Title: Probable Ni/Fe-hydrogenase 2 b-type cytochrome subunit (hybB) in Escherichia coli

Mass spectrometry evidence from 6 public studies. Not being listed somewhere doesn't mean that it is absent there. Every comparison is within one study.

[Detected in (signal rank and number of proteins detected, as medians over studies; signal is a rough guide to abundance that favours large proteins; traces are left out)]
* cultured cells — #1300 of 2200 (4 studies, 1000 to 1400)

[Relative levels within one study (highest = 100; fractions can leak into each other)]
* fractions of cultured cells: membrane vesicles, gradient fraction 4 100, membrane vesicles, gradient fraction 3 89, membrane vesicles, gradient fraction 5 78, membrane vesicles, gradient fraction 6 71, down to membrane vesicles, gradient fraction 8 47

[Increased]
* Escherichia coli ATCC 25922 grown to early stationary phase in Mueller-Hinton broth; nitroxoline-resistant mutant M7 vs wild type: 1.5x (n=4)

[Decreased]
* Escherichia coli BW25113 cells grown in Mueller Hinton broth, stationary phase; tolC ybjP double deletion vs wild type, stationary phase: 2.4x (n=3)